## ckmt2a, Creatine kinase S-type, mitochondrial in Danio rerio [A0A0R4IFJ7]

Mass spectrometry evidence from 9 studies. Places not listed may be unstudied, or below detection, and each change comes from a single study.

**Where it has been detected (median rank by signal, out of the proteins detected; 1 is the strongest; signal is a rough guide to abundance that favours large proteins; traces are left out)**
ventricle [no. 27 of 5000 (1 study)]
eye [no. 25 of 1700 (2 studies, 24 to 26)]
atrium [no. 130 of 5300 (1 study)]
heart [no. 130 of 1200 (1 study)]
heart atrium [no. 270 of 830 (1 study)]
liver [no. 360 of 700 (1 study)]
embryo [no. 970 of 1500 (1 study)]
larval trunk [no. 3700 of 5700 (1 study)]

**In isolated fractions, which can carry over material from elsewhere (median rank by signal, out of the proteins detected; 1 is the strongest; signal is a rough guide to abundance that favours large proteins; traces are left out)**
retina photoreceptors, outer segments [no. 9 of 1000 (1 study)]
skeletal muscle, mitochondria [no. 11 of 1100 (1 study)]

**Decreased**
whole eyes of adult zebrafish | bbs1 knockout vs wild type | 2.2x (n=4)